Title: ytjB (Probable inner membrane protein Smp), Escherichia coli

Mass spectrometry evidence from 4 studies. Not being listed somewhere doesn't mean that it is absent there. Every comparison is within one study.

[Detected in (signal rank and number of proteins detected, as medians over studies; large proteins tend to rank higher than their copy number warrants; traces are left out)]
  cultured cells (Escherichia coli with Escherichia virus T7) | rank 1600 of 2700 (1 study)
  cultured cells | rank 2000 of 2900 (1 study)

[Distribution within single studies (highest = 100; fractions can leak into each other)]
  fractions of cultured cells: membrane vesicles, gradient fraction 4 100, membrane vesicles, gradient fraction 3 88, membrane vesicles, gradient fraction 5 86, membrane vesicles, gradient fraction 6 66, down to membrane vesicles 27

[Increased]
  sdsR deletion vs wild type [Escherichia coli K-12 MG1655 cells grown in Gutnick minimal medium and nitrogen-starved for 24 h]: 1.4x (n=3)